# Uncharacterized protein (PF3D7_0519900), Plasmodium falciparum

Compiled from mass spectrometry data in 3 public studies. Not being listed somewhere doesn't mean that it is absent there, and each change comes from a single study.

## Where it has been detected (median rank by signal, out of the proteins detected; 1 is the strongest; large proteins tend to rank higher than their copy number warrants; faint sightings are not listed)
  cultured cells (Plasmodium falciparum with Homo sapiens) [rank 1400 of 2500 (1 study)]
  cultured cells [rank 2200 of 3800 (2 studies, 2000 to 2400)]
  gametocytes [rank 2500 of 4700 (1 study)]